**Mus musculus Host cell factor 1 (Hcfc1) (entries 1 to 209 of 418)**

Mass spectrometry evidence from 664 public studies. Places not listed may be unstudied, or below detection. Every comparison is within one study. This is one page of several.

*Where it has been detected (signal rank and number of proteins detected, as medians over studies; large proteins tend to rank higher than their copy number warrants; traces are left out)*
- B cells	no. 210 of 6000 (3 studies, 200 to 320)
- spleen B cells	no. 220 of 5900 (2 studies, 200 to 230)
- dendritic cells	no. 67 of 560 (1 study)
- KP-1 cells	no. 210 of 3600 (1 study)
- T cells	no. 250 of 5100 (4 studies, 95 to 680)
- embryo head	no. 300 of 7400 (1 study)
- neocortex	no. 280 of 5100 (1 study)
- bone marrow pro/pre-B cells	no. 250 of 4200 (1 study)
- spermatogonia	no. 300 of 5900 (2 studies, 170 to 440)
- ML-1 cells	no. 340 of 7000 (1 study)
- blood myeloid cells	no. 320 of 6000 (1 study)
- activated B cells	no. 360 of 7800 (2 studies, 250 to 470)
- alveolar type 2 cells	no. 250 of 3700 (1 study)
- CGR8 cells	no. 330 of 6000 (1 study)
- LLC cells	no. 330 of 5500 (1 study)
- KPK cells	no. 270 of 3700 (1 study)
- lymph node T cells	no. 390 of 7000 (1 study)
- B16-F10 cells	no. 400 of 7400 (1 study)
- pluripotent stem cells	no. 410 of 7000 (1 study)
- naive CD4+ T cells	no. 290 of 3500 (4 studies, 110 to 430)
- naive CD8+ T cells	no. 340 of 4700 (2 studies, 260 to 420)
- preMegE bone marrow progenitors	no. 320 of 4200 (1 study)
- 3T3-L1 adipocytes	no. 280 of 3000 (1 study)
- skin fibroblasts	no. 400 of 5400 (1 study)
- retinal progenitor cells	no. 380 of 4700 (1 study)
- blood progenitor cells	no. 500 of 8300 (1 study)
- spinal cord stem cell cultures	no. 400 of 4900 (1 study)
- GT1-7 cells	no. 350 of 3700 (1 study)
- bone marrow monocytes	no. 380 of 4100 (1 study)
- spermatocytes	no. 490 of 7000 (1 study)
- cortical neurons (Mus musculus with West Nile virus)	no. 420 of 4800 (1 study)
- spinal cord neural stem cells	no. 460 of 5400 (1 study)
- hepatoma cells	no. 590 of 8600 (1 study)
- CD4+ T cells	no. 500 of 6100 (9 studies, middle half 360 to 860)
- thymus	no. 570 of 7800 (3 studies, 530 to 1100)
- AML cells	no. 490 of 5600 (1 study)
- B16 cells	no. 490 of 5600 (1 study)
- preCFU-E bone marrow progenitors	no. 440 of 4400 (1 study)
- lineage-negative bone marrow cells	no. 420 of 4000 (1 study)
- inhibitory forebrain neurons	no. 420 of 3800 (1 study)
- cytotoxic T cells	no. 550 of 6600 (5 studies, 480 to 730)
- gastruloids	no. 490 of 5000 (1 study)
- activated splenocytes	no. 500 of 5000 (1 study)
- anterior presomitic mesoderm	no. 610 of 7500 (1 study)
- lung adenocarcinoma cells	no. 530 of 5500 (1 study)
- head	no. 540 of 5800 (1 study)
- Hoxb8-FL cells	no. 360 of 2600 (1 study)
- liver endothelial cells	no. 460 of 4100 (1 study)
- dorsal root ganglion macrophages	no. 310 of 1900 (1 study)
- E0771 cells	no. 560 of 6000 (1 study)
- Th17 cells	no. 490 of 4600 (2 studies, 300 to 680)
- somites	no. 630 of 7500 (1 study)
- embryonic cerebral cortex	no. 570 of 6200 (2 studies, 530 to 620)
- marginal zone B cells	no. 510 of 4900 (1 study)
- posterior presomitic mesoderm	no. 630 of 7400 (1 study)
- splenic marginal zone B cells	no. 520 of 4900 (1 study)
- kidney medullary cells	no. 480 of 4200 (1 study)
- CD8+ T cells	no. 600 of 6500 (15 studies, middle half 580 to 870)
- blood basophils	no. 470 of 3700 (1 study)
- NSC-34 cells	no. 610 of 6300 (1 study)
- liver sinusoidal endothelial cells	no. 630 of 6500 (1 study)
- MutuDC cells	no. 630 of 6400 (1 study)
- MH22a cells	no. 640 of 6300 (1 study)
- kidney glomerulus	no. 770 of 8800 (1 study)
- induced regulatory T cells	no. 510 of 3800 (1 study)
- fibroblasts	no. 670 of 6400 (2 studies, 430 to 900)
- lung tumor	no. 590 of 5000 (2 studies, 370 to 820)
- splenic CD4+ T cells	no. 350 of 1700 (1 study)
- lung fibroblasts	no. 710 of 7100 (1 study)
- forebrain	no. 740 of 7600 (1 study)
- cecal submucosal edema	no. 390 of 2100 (1 study)
- Th2 cells	no. 740 of 7200 (2 studies, 430 to 1000)
- Ba/F3 cells	no. 610 of 4900 (3 studies, 610 to 750)
- leukemia stem cells	no. 680 of 6100 (2 studies, 640 to 730)
- glomeruli	no. 870 of 9700 (1 study)
- microglia	no. 670 of 5600 (10 studies, middle half 610 to 1300)
- ovary	no. 760 of 6900 (2 studies, 720 to 800)
- colon epithelial cells	no. 640 of 4700 (5 studies, 620 to 1200)
- colon epithelium (Mus musculus with Citrobacter rodentium)	no. 750 of 6300 (1 study)
- type II pneumocytes	no. 380 of 1600 (1 study)
- spleen T cells	no. 550 of 3300 (1 study)
- embryonic stem cells	no. 680 of 5000 (25 studies, middle half 470 to 740)
- neural stem cells	no. 590 of 3600 (4 studies, 470 to 1300)
- cancer-associated fibroblasts	no. 760 of 5500 (1 study)
- glomerular endothelial cells	no. 640 of 4000 (1 study)
- γδT17 cells	no. 810 of 6100 (1 study)
- neural retina	no. 820 of 6200 (2 studies, 690 to 950)
- LM3 cells	no. 800 of 5800 (1 study)
- cortical thymic epithelial cells	no. 580 of 2900 (1 study)
- mIMCD-3 cells	no. 770 of 5100 (2 studies, 590 to 960)
- peritoneal exudate cells	no. 750 of 4700 (1 study)
- spleen	no. 890 of 6300 (12 studies, middle half 650 to 1000)
- peritoneal mast cells	no. 770 of 4700 (1 study)
- muscle stem cells	no. 860 of 5900 (2 studies, 770 to 950)
- activated CD4+ T cells	no. 770 of 4600 (2 studies, 620 to 920)
- BMA3.1A7 cells	no. 850 of 5500 (1 study)
- J774A.1 cells	no. 880 of 5900 (1 study)
- spinal cord macrophages	no. 1100 of 8400 (1 study)
- MIN6 cells	no. 860 of 5600 (2 studies, 610 to 1100)
- T-cell blasts	no. 760 of 4100 (1 study)
- N9 microglia	no. 940 of 6300 (1 study)
- primary myoblasts	no. 840 of 5000 (2 studies, 610 to 1100)
- bone marrow neutrophils	no. 770 of 4000 (3 studies, 700 to 1200)
- natural killer cells	no. 830 of 4600 (2 studies, 380 to 1300)
- intestinal organoids	no. 840 of 4600 (3 studies, 800 to 1000)
- pancreatic epithelial cells	no. 910 of 5400 (1 study)
- AML12 cells	no. 800 of 4100 (3 studies, 510 to 1500)
- cortical neurons	no. 910 of 5200 (8 studies, middle half 700 to 1300)
- tail tendon	no. 610 of 2300 (1 study)
- bEnd.3 cells	no. 930 of 5300 (2 studies, 710 to 1200)
- NCU10K cells	no. 770 of 3600 (1 study)
- cortex	no. 1100 of 6700 (1 study)
- osteoclasts	no. 760 of 3400 (1 study)
- mesangial cells	no. 770 of 3500 (1 study)
- pre-B cells	no. 710 of 3000 (2 studies, 680 to 740)
- retina	no. 720 of 3100 (15 studies, middle half 510 to 920)
- hematopoietic stem cells	no. 520 of 1500 (3 studies, 360 to 660)
- BV-2 cells	no. 1000 of 6000 (5 studies, 550 to 2300)
- neuroblastoma tumor	no. 1200 of 8200 (2 studies, 990 to 1400)
- muscle satellite cells	no. 700 of 2700 (1 study)
- lung neutrophils	no. 860 of 4000 (2 studies, 450 to 1300)
- intestinal epithelial cells	no. 1200 of 7300 (1 study)
- TtT/GF cells	no. 610 of 2000 (1 study)
- bone marrow	no. 920 of 4400 (4 studies, 710 to 1300)
- preosteoclasts	no. 1000 of 5600 (1 study)
- neural progenitor cells	no. 680 of 2400 (3 studies, 500 to 720)
- primary neurons	no. 1300 of 9200 (1 study)
- lung	no. 1100 of 5800 (17 studies, middle half 840 to 1500)
- bone marrow inflammatory monocytes	no. 1200 of 6700 (1 study)
- RAW264.7 cells	no. 1000 of 4900 (5 studies, 600 to 1200)
- cortical projection neurons	no. 540 of 1400 (1 study)
- synovial fluid cells	no. 800 of 3100 (1 study)
- NIH-3T3 cells	no. 970 of 4600 (8 studies, middle half 760 to 1300)
- ileum	no. 1100 of 6100 (1 study)
- podocytes	no. 1100 of 5500 (2 studies, 1000 to 1100)
- CLU177 cells	no. 940 of 4100 (1 study)
- MEF cells	no. 1100 of 5100 (1 study)
- midbrain	no. 1100 of 5100 (1 study)
- RAW264.7 cells (Mus musculus with Streptococcus suis)	no. 820 of 2800 (1 study)
- mammary tumor cells	no. 810 of 2800 (2 studies, 750 to 870)
- mast cells	no. 1300 of 6600 (1 study)
- embryonic fibroblasts	no. 1100 of 4800 (26 studies, middle half 780 to 1400)
- Neuro-2a cells	no. 1300 of 6900 (3 studies, 600 to 1800)
- distal colon	no. 1200 of 6000 (1 study)
- pancreatic cancer cells	no. 1300 of 7100 (1 study)
- cerebellum	no. 1100 of 4500 (10 studies, middle half 940 to 1400)
- macrophages	no. 1200 of 5500 (2 studies, 1100 to 1200)
- blastocyst	no. 1100 of 4300 (4 studies, 610 to 1300)
- proximal colon	no. 1200 of 5900 (1 study)
- bone marrow-derived macrophages	no. 1200 of 5100 (11 studies, middle half 1100 to 1400)
- pancreatic cancer organoids	no. 1200 of 5100 (1 study)
- C2C12 cells	no. 1300 of 6100 (2 studies, 770 to 1800)
- thoracic aorta	no. 1500 of 7900 (1 study)
- iKras PDAC cells	no. 1200 of 5100 (1 study)
- LSK hematopoietic stem and progenitor cells	no. 660 of 1500 (1 study)
- IMG microglial cells	no. 1500 of 7700 (2 studies, 1400 to 1600)
- immortalized bone marrow-derived macrophages	no. 1100 of 4400 (5 studies, 1000 to 1700)
- cortical astrocytes	no. 1400 of 6500 (1 study)
- colon crypt stem cells	no. 690 of 1600 (1 study)
- thalamus	no. 1600 of 8800 (1 study)
- skin	no. 1300 of 5400 (2 studies, 850 to 1700)
- dentate gyrus granule cell layer	no. 1100 of 3700 (1 study)
- olfactory bulb	no. 1100 of 3600 (3 studies, 900 to 1600)
- forebrain excitatory neurons	no. 1200 of 4700 (1 study)
- glomerulus	no. 1300 of 5100 (4 studies, 720 to 1700)
- nucleus pulposus	no. 1200 of 4300 (1 study)
- colon (Mus musculus with Citrobacter rodentium)	no. 1200 of 4700 (1 study)
- cortical cultures (Mus musculus with Human alphaherpesvirus 1)	no. 1200 of 4100 (1 study)
- MPC3 cells	no. 920 of 2500 (1 study)
- Renca cells	no. 560 of 920 (1 study)
- fetal liver HSPCs	no. 1100 of 3800 (1 study)
- lung tumor-derived cells	no. 780 of 1800 (1 study)
- astrocytes	no. 1500 of 6800 (2 studies, 1400 to 1600)
- femur	no. 1100 of 3700 (2 studies, 650 to 1600)
- intestinal crypts	no. 1100 of 3800 (2 studies, 950 to 1300)
- forepaw	no. 1100 of 3500 (1 study)
- hepatocytes	no. 1500 of 6600 (3 studies, 960 to 1700)
- cortical cultures	no. 970 of 2700 (2 studies, 630 to 1300)
- cecum	no. 1200 of 4200 (1 study)
- brain endothelial cells	no. 1200 of 4300 (5 studies, 1100 to 2100)
- intestine	no. 1500 of 6000 (4 studies, 820 to 1900)
- orthotopic ovarian tumor	no. 580 of 930 (1 study)
- EpH4 cells	no. 810 of 1800 (1 study)
- small intestine	no. 1500 of 6000 (2 studies, 1100 to 1900)
- spinal cord	no. 1100 of 3300 (3 studies, 62 to 1900)
- reticulocytes	no. 960 of 2500 (1 study)
- Pfa1 cells	no. 1200 of 4100 (1 study)
- RIL-175 cells	no. 860 of 1900 (1 study)
- jejunum	no. 1500 of 5400 (3 studies, 1400 to 2000)
- colon absorptive progenitor cells	no. 810 of 1600 (1 study)
- testis	no. 1600 of 6600 (6 studies, 1200 to 2400)
- small cell lung cancer cells	no. 1500 of 5700 (1 study)
- Pfa1 embryonic fibroblasts	no. 890 of 1900 (1 study)
- tenocytes	no. 1600 of 6200 (1 study)
- immortalized macrophages	no. 1200 of 3400 (2 studies, 1100 to 1300)
- frontal cortex	no. 1500 of 5400 (2 studies, 960 to 2100)
- forearm bone	no. 1700 of 6400 (1 study)
- tendon	no. 1300 of 3600 (1 study)
- activated T cells	no. 1000 of 2300 (1 study)
- back skin	no. 1300 of 3600 (1 study)
- nucleus accumbens	no. 1600 of 5400 (1 study)
- reprogrammed hepatocytes	no. 1300 of 3800 (1 study)
- pancreatic islets	no. 1700 of 5900 (5 studies, 1200 to 2100)
- colon secretory progenitor cells	no. 730 of 1100 (1 study)
- Hoxb8 progenitor cells	no. 1500 of 4800 (1 study)
- Y1 cells	no. 1300 of 3400 (1 study)
- kidney abscess (Mus musculus with Staphylococcus aureus)	no. 1000 of 2100 (1 study)
- peritoneal macrophages	no. 1800 of 6800 (1 study)
- cultured microglia	no. 1900 of 7000 (1 study)